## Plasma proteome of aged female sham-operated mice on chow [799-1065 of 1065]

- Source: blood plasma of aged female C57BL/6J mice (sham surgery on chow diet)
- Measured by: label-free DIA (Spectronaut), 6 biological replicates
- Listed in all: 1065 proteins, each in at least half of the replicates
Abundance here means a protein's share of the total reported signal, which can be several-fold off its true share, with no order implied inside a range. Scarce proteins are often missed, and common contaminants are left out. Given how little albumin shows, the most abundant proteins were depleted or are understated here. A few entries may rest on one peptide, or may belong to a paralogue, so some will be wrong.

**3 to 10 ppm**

| Gene name | Protein id | Protein name |
| --- | --- | --- |
| Abi3bp | E9Q8E3 | ABI family member 3 binding protein |
| Acp1 | Q9D358 | Low molecular weight phosphotyrosine protein phosphatase |
| Adh5 | P28474 | Alcohol dehydrogenase class-3 |
| Adsl | P54822 | Adenylosuccinate lyase |
| Akr1b1 | P45376 | Aldo-keto reductase family 1 member B1 |
| Anxa5 | P48036 | Annexin A5 |
| Atic | Q9CWJ9 | Bifunctional purine biosynthesis protein ATIC |
| B4gat1 | Q8BWP8 | Beta-1,4-glucuronyltransferase 1 |
| Cand1 | Q6ZQ38 | Cullin-associated NEDD8-dissociated protein 1 |
| Cap1 | P40124 | Adenylyl cyclase-associated protein 1 |
| Ckb | Q04447 | Creatine kinase B-type |
| Cotl1 | Q9CQI6 | Coactosin-like protein |
| Dcps | Q9DAR7 | m7GpppX diphosphatase |
| Eef1g | Q9D8N0 | Elongation factor 1-gamma |
| Eif4a1 | P60843 | Eukaryotic initiation factor 4A-I |
| Ext2 | P70428 | Exostosin-2 |
| Fap | P97321 | Prolyl endopeptidase FAP |
| Fbln2 | P37889 | Fibulin-2 |
| Fgl2 | P12804 | Fibroleukin |
| Gclm | O09172 | Glutamate--cysteine ligase regulatory subunit |
| Gss | P51855 | Glutathione synthetase |
| Ighv1-61 | P01749 | Ig heavy chain V region 3 |
| Ighv10-3 | A0A075B5T6 | Immunoglobulin heavy variable V10-3 |
| Ighv14-4 | A0A075B5S3 | Immunoglobulin heavy variable 14-4 |
| Ighv2-6 | A0A075B6A7 | Immunoglobulin heavy variable 2-6 |
| Itga2 | Q62469 | Integrin alpha-2 |
| Itga2b | Q9QUM0 | Integrin alpha-IIb |
| Itgb3 | O54890 | Integrin beta-3 |
| Lipo3 | Q3UT41 | Lipase |
| Mat2a | Q3THS6 | S-adenosylmethionine synthase isoform type-2 |
| Mgat2 | Q921V5 | Alpha-1,6-mannosyl-glycoprotein 2-beta-N-acetylglucosaminyltransferase |
| Mif | P34884 | Macrophage migration inhibitory factor |
| Mmrn2 | A6H6E2 | Multimerin-2 |
| Msn | P26041 | Moesin |
| Nars1 | Q8BP47 | Asparagine--tRNA ligase, cytoplasmic |
| Nrp2 | O35375 | Neuropilin-2 |
| P01628 | P01628 | Ig kappa chain V-II region MOPC 511 |
| Pck1 | Q9Z2V4 | Phosphoenolpyruvate carboxykinase, cytosolic [GTP] |
| Pdgfrb | P05622 | Platelet-derived growth factor receptor beta |
| Pear1 | Q8VIK5 | Platelet endothelial aggregation receptor 1 |
| Plxnb1 | Q8CJH3 | Plexin-B1 |
| Ppib | P24369 | Peptidyl-prolyl cis-trans isomerase B |
| Prcp | Q7TMR0 | Lysosomal Pro-X carboxypeptidase |
| Psme1 | P97371 | Proteasome activator complex subunit 1 |
| Rab10 | P61027 | Ras-related protein Rab-10 |
| Rac1 | P63001 | Ras-related C3 botulinum toxin substrate 1 |
| Rac2 | Q05144 | Ras-related C3 botulinum toxin substrate 2 |
| Serpine2 | Q07235 | Glia-derived nexin |
| Sned1 | Q70E20 | Sushi, nidogen and EGF-like domain-containing protein 1 |
| Tkfc | Q8VC30 | Triokinase/FMN cyclase |
| Tubb4b | P68372 | Tubulin beta-4B chain |
| Ubb/Ubc/Rps27a/… | P0CG49 | Polyubiquitin-B |
| Vcp | Q01853 | Transitional endoplasmic reticulum ATPase |
| Vnn3 | Q9QZ25 | Vascular non-inflammatory molecule 3 |
| Ywhah | P68510 | 14-3-3 protein eta |

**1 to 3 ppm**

| Gene | Accession | Description |
| --- | --- | --- |
| Aars1 | Q8BGQ7 | Alanine--tRNA ligase, cytoplasmic |
| Abcc3 | B2RX12 | ATP-binding cassette sub-family C member 3 |
| Acaa2 | Q8BWT1 | 3-ketoacyl-CoA thiolase, mitochondrial |
| Ache | P21836 | Acetylcholinesterase |
| Adamtsl4 | Q80T21 | ADAMTS-like protein 4 |
| Adss1 | P28650 | Adenylosuccinate synthetase isozyme 1 |
| Ago2 | Q8CJG0 | Protein argonaute-2 |
| Ak1 | Q9R0Y5 | Adenylate kinase isoenzyme 1 |
| Aldh8a1 | Q8BH00 | 2-aminomuconic semialdehyde dehydrogenase |
| Apoa5 | Q8C7G5 | Apolipoprotein A-V |
| Arpc3 | Q9JM76 | Actin-related protein 2/3 complex subunit 3 |
| Aspn | Q99MQ4 | Asporin |
| Atp6ap1 | Q9R1Q9 | V-type proton ATPase subunit S1 |
| Blvra | Q9CY64 | Biliverdin reductase A |
| Bsg | P18572 | Basigin |
| C1qtnf5 | Q8K479 | Complement C1q tumor necrosis factor-related protein 5 |
| C1rl | Q3UZ09 | Complement C1r subcomponent-like protein |
| Cadm1 | Q8R5M8 | Cell adhesion molecule 1 |
| Capn1 | O35350 | Calpain-1 catalytic subunit |
| Capza1 | Q5RKN9 | F-actin-capping protein subunit alpha |
| Cbr1 | P48758 | Carbonyl reductase [NADPH] 1 |
| Cct7 | P80313 | T-complex protein 1 subunit eta |
| Cd47 | Q61735 | Leukocyte surface antigen CD47 |
| Cd48 | P18181 | CD48 antigen |
| Cdc42 | P60766 | Cell division control protein 42 homolog |
| Cdh11 | P55288 | Cadherin-11 |
| Ceacam1 | P31809 | Cell adhesion molecule CEACAM1 |
| Chl1 | P70232 | Neural cell adhesion molecule L1-like protein |
| Ckmt2 | Q6P8J7 | Creatine kinase S-type, mitochondrial |
| Clic1 | Q9Z1Q5 | Chloride intracellular channel protein 1 |
| Cltc | Q68FD5 | Clathrin heavy chain 1 |
| Col6a1 | Q04857 | Collagen alpha-1(VI) chain |
| Creld2 | Q9CYA0 | Protein disulfide isomerase Creld2 |
| Cryab | P23927 | Alpha-crystallin B chain |
| Cs | Q9CZU6 | Citrate synthase, mitochondrial |
| Cth | Q8VCN5 | Cystathionine gamma-lyase |
| Cytl1 | A1E5L0 | Cytokine-like 1 |
| Dars1 | Q922B2 | Aspartate--tRNA ligase, cytoplasmic |
| Dcn | P28654 | Decorin |
| Ddx55 | Q6ZPL9 | ATP-dependent RNA helicase DDX55 |
| Dhrs11 | Q3U0B3 | Dehydrogenase/reductase SDR family member 11 |
| Dmkn | Q6P253 | Dermokine |
| Dpp3 | Q99KK7 | Dipeptidyl peptidase 3 |
| Dstn | Q9R0P5 | Destrin |
| Eif3i | Q9QZD9 | Eukaryotic translation initiation factor 3 subunit I |
| Eif5 | P59325 | Eukaryotic translation initiation factor 5 |
| Entpd5 | Q9WUZ9 | Ectonucleoside triphosphate diphosphohydrolase 5 |
| Eps15l1 | Q60902 | Epidermal growth factor receptor substrate 15-like 1 |
| Erp44 | Q9D1Q6 | Endoplasmic reticulum resident protein 44 |
| F11 | Q91Y47 | Coagulation factor XI |
| Fabp5 | Q05816 | Fatty acid-binding protein 5 |
| Fasn | P19096 | Fatty acid synthase |
| Fbn1 | Q61554 | Fibrillin-1 |
| Flna | Q8BTM8 | Filamin-A |
| Flt3 | Q3UEW6 | Receptor-type tyrosine-protein kinase FLT3 |
| Gapvd1 | Q6PAR5 | GTPase-activating protein and VPS9 domain-containing protein 1 |
| Gcn1 | E9PVA8 | Stalled ribosome sensor GCN1 |
| Ghrl | Q9EQX0 | Appetite-regulating hormone |
| Gkn2 | Q9CQS6 | Gastrokine-2 |
| Gm14744 | B1AVU4 | Predicted gene 14744 |
| Gm2a | Q60648 | Ganglioside GM2 activator |
| Gpt | Q8QZR5 | Alanine aminotransferase 1 |
| H1-2 | P15864 | Histone H1.2 |
| H2bc7/H2bc14/H2bc3/… | P10853 | Histone H2B type 1-F/J/L |
| Hpn | O35453 | Serine protease hepsin |
| Htra1 | Q9R118 | Serine protease HTRA1 |
| Ide | F6RPJ9 |  |
| Ifi27l2b | Q8VC49 | Interferon alpha-inducible protein 27-like protein 2B |
| Ighv1-39 | A0A075B5V5 | Immunoglobulin heavy variable 1-39 |
| Ighv1-59 | A0A0A6YXE0 | Immunoglobulin heavy variable V1-59 |
| Ighv13-2 | A0A087WPN7 | Immunoglobulin heavy variable 13-2 |
| Ighv2-9 | A0A075B5Q5 | Immunoglobulin heavy variable 2-9 |
| Igkv8-30 | A0A140T8M3 | Immunoglobulin kappa chain variable 8-30 |
| Iglv3 | A0A0B4J1K5 | Immunoglobulin lambda variable 3 |
| Inhbc | P55104 | Inhibin beta C chain |
| Inhbe | O08717 | Inhibin beta E chain |
| Itga5 | P11688 | Integrin alpha-5 |
| Itgav | P43406 | Integrin alpha-V |
| Ldlr | P35951 | Low-density lipoprotein receptor |
| Lgals3 | P16110 | Galectin-3 |
| Ltbp4 | Q8K4G1 | Latent-transforming growth factor beta-binding protein 4 |
| Lyz1 | P17897 | Lysozyme C-1 |
| Mapre1 | Q61166 | Microtubule-associated protein RP/EB family member 1 |
| Mfng | O09008 | Beta-1,3-N-acetylglucosaminyltransferase manic fringe |
| Mgp | P19788 | Matrix Gla protein |
| Mmp3 | P28862 | Stromelysin-1 |
| Mmrn1 | B2RPV6 | Multimerin-1 |
| Mpp1 | P70290 | 55 kDa erythrocyte membrane protein |
| Myh14 | Q6URW6 | Myosin-14 |
| Myl6 | Q60605 | Myosin light polypeptide 6 |
| Mylk | Q6PDN3 | Myosin light chain kinase, smooth muscle |
| Nampt | Q99KQ4 | Nicotinamide phosphoribosyltransferase |
| Ngp | O08692 | Neutrophilic granule protein |
| Notch1 | Q01705 | Neurogenic locus notch homolog protein 1 |
| Npc2 | Q9Z0J0 | NPC intracellular cholesterol transporter 2 |
| Nsf | P46460 | Vesicle-fusing ATPase |
| Nsfl1c | Q9CZ44 | NSFL1 cofactor p47 |
| Olfm3 | P63056 | Noelin-3 |
| P01646 | P01646 | Ig kappa chain V-V region HP 123E6 |
| Parvb | Q9ES46 | Beta-parvin |
| Pcbp1 | P60335 | Poly(rC)-binding protein 1 |
| Pcbp2 | Q61990 | Poly(rC)-binding protein 2 |
| Pcdh1 | Q8CFX3 | Protocadherin 1 |
| Pdia6 | Q922R8 | Protein disulfide-isomerase A6 |
| Pfkl | P12382 | ATP-dependent 6-phosphofructokinase, liver type |
| Pfkm | P47857 | ATP-dependent 6-phosphofructokinase, muscle type |
| Pgls | Q9CQ60 | 6-phosphogluconolactonase |
| Pgm2 | Q7TSV4 | Phosphopentomutase |
| Phgdh | Q61753 | D-3-phosphoglycerate dehydrogenase |
| Pklr | G3X925 | Pyruvate kinase |
| Plau | P06869 | Urokinase-type plasminogen activator |
| Plod3 | Q9R0E1 | Multifunctional procollagen lysine hydroxylase and glycosyltransferase LH3 |
| Pnliprp1 | Q5BKQ4 | Inactive pancreatic lipase-related protein 1 |
| Ppp1r7 | Q3UM45 | Protein phosphatase 1 regulatory subunit 7 |
| Prdx3 | P20108 | Thioredoxin-dependent peroxide reductase, mitochondrial |
| Prdx5 | P99029 | Peroxiredoxin-5, mitochondrial |
| Prkcsh | O08795 | Glucosidase 2 subunit beta |
| Psma4 | Q9R1P0 | Proteasome subunit alpha type-4 |
| Psmd11 | Q8BG32 | 26S proteasome non-ATPase regulatory subunit 11 |
| Psme2 | P97372 | Proteasome activator complex subunit 2 |
| Ptprc | P06800 | Receptor-type tyrosine-protein phosphatase C |
| Ptprj | Q64455 | Receptor-type tyrosine-protein phosphatase eta |
| Ptprk | P35822 | Receptor-type tyrosine-protein phosphatase kappa |
| Pxdn | Q3UQ28 | Peroxidasin homolog |
| Pygb | Q8CI94 | Glycogen phosphorylase, brain form |
| Pygl | Q9ET01 | Glycogen phosphorylase, liver form |
| Qdpr | Q8BVI4 | Dihydropteridine reductase |
| Rab11b/Rab11a | P46638 | Ras-related protein Rab-11B |
| Ran | P62827 | GTP-binding nuclear protein Ran |
| Reck | Q9Z0J1 | Reversion-inducing cysteine-rich protein with Kazal motifs |
| Reg3g | O09049 | Regenerating islet-derived protein 3-gamma |
| Sele | Q00690 | E-selectin |
| Sema6d | Q76KF0 | Semaphorin-6D |
| Sema7a | Q9QUR8 | Semaphorin-7A |
| Serpina11 | Q8CIE0 | Serpin A11 |
| Serpinb1a | Q9D154 | Leukocyte elastase inhibitor A |
| Sil1 | Q9EPK6 | Nucleotide exchange factor SIL1 |
| Sis | F8VQM5 | Sucrase-isomaltase, intestinal |
| Spag9 | Q58A65 | C-Jun-amino-terminal kinase-interacting protein 4 |
| Sparc | P07214 | SPARC |
| Spon1 | Q8VCC9 | Spondin-1 |
| St8sia4 | Q64692 | CMP-N-acetylneuraminate-poly-alpha-2,8-sialyltransferase |
| Stab1 | Q8R4Y4 | Stabilin-1 |
| Stip1 | Q60864 | Stress-induced-phosphoprotein 1 |
| Susd5 | G3UW60 | Sushi domain containing 5 |
| Tie1 | Q06806 | Tyrosine-protein kinase receptor Tie-1 |
| Timp3 | P39876 | Metalloproteinase inhibitor 3 |
| Tln1 | P26039 | Talin-1 |
| Tnfrsf1b | P25119 | Tumor necrosis factor receptor superfamily member 1B |
| Tnfrsf21 | Q9EPU5 | Tumor necrosis factor receptor superfamily member 21 |
| Tpm3 | E9Q7Q3 | Tropomyosin 3, gamma |
| Tpm4 | Q6IRU2 | Tropomyosin alpha-4 chain |
| Tpt1 | P63028 | Translationally-controlled tumor protein |
| Trio | Q0KL02 | Triple functional domain protein |
| Tubb2a/Tubb2b | Q7TMM9 | Tubulin beta-2A chain |
| Txndc5 | Q91W90 | Thioredoxin domain-containing protein 5 |
| Uba1 | Q02053 | Ubiquitin-like modifier-activating enzyme 1 |
| Ube2l3 | P68037 | Ubiquitin-conjugating enzyme E2 L3 |
| Ugp2 | Q91ZJ5 | UTP--glucose-1-phosphate uridylyltransferase |
| Usp14 | Q9JMA1 | Ubiquitin carboxyl-terminal hydrolase 14 |
| Vim | P20152 | Vimentin |
| Ywhae | P62259 | 14-3-3 protein epsilon |

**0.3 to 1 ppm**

| Gene name | Protein id | Description |
| --- | --- | --- |
| Actn4 | P57780 | Alpha-actinin-4 |
| Adgre4 | Q91ZE5 | Adhesion G protein-coupled receptor E4 |
| Afp | P02772 | Alpha-fetoprotein |
| Arpc2 | Q9CVB6 | Actin-related protein 2/3 complex subunit 2 |
| Cct3 | P80318 | T-complex protein 1 subunit gamma |
| Cdh16 | O88338 | Cadherin-16 |
| Cops5 | O35864 | COP9 signalosome complex subunit 5 |
| Crip1 | P63254 | Cysteine-rich protein 1 |
| Cstb | Q62426 | Cystatin-B |
| Dld | O08749 | Dihydrolipoyl dehydrogenase, mitochondrial |
| Dnah11 | E9Q7N9 | Dynein axonemal heavy chain 11 |
| Dnajb11 | Q99KV1 | DnaJ homolog subfamily B member 11 |
| Emilin1 | Q99K41 | EMILIN-1 |
| Fat1 | A0A087WRT4 | FAT atypical cadherin 1 |
| G6pdx | Q00612 | Glucose-6-phosphate 1-dehydrogenase X |
| Golm1 | Q91XA2 | Golgi membrane protein 1 |
| Gxylt1 | Q3UHH8 | Glucoside xylosyltransferase 1 |
| Hsph1 | Q61699 | Heat shock protein 105 kDa |
| Ighv7-4 | A0A0A6YXL5 | Immunoglobulin heavy variable 7-4 |
| Igkv12-98 | A0A0G2JGF9 | Immunoglobulin kappa variable 12-98 |
| Ilk | O55222 | Scaffold protein ILK |
| Khsrp | Q3U0V1 | Far upstream element-binding protein 2 |
| Lgmn | O89017 | Legumain |
| Lox | P28301 | Protein-lysine 6-oxidase |
| Naxd | Q9CZ42 | ATP-dependent (S)-NAD(P)H-hydrate dehydratase |
| P01803 | P01803 | Ig heavy chain V region AMPC1 |
| Pa2g4 | P50580 | Proliferation-associated protein 2G4 |
| Ppm1b | P36993 | Protein phosphatase 1B |
| Psma3 | O70435 | Proteasome subunit alpha type-3 |
| Rars1 | Q9D0I9 | Arginine--tRNA ligase, cytoplasmic |
| Rhoa | Q9QUI0 | Transforming protein RhoA |
| Sfn | O70456 | 14-3-3 protein sigma |
| Snca | O55042 | Alpha-synuclein |
| Syk | P48025 | Tyrosine-protein kinase SYK |
| Txn | P10639 | Thioredoxin |
| Txndc17 | Q9CQM5 | Thioredoxin domain-containing protein 17 |
| Ube2n | P61089 | Ubiquitin-conjugating enzyme E2 N |
| Usp9x | P70398 | Ubiquitin carboxyl-terminal hydrolase 9X |
| Vars1 | Q9Z1Q9 | Valine--tRNA ligase |
| Vasp | P70460 | Vasodilator-stimulated phosphoprotein |
| Ywhaq | P68254 | 14-3-3 protein theta |

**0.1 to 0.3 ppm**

| Gene name | Accession | Name |
| --- | --- | --- |
| Agl | A0A0G2JGI9 | Glycogen debranching enzyme |
| Capg | P24452 | Macrophage-capping protein |
| Cops2 | P61202 | COP9 signalosome complex subunit 2 |
| Ltbp1 | Q8CG19 | Latent-transforming growth factor beta-binding protein 1 |
| Oxsr1 | Q6P9R2 | Serine/threonine-protein kinase OSR1 |
| Pla2g12b | Q99P27 | Group XIIB secretory phospholipase A2-like protein |
| Selenof | Q9ERR7 | Selenoprotein F |
| Ube2o | Q6ZPJ3 | (E3-independent) E2 ubiquitin-conjugating enzyme UBE2O |

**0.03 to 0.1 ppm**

| Gene name | Accession | Description |
| --- | --- | --- |
| Uggt1 | Q6P5E4 | UDP-glucose:glycoprotein glucosyltransferase 1 |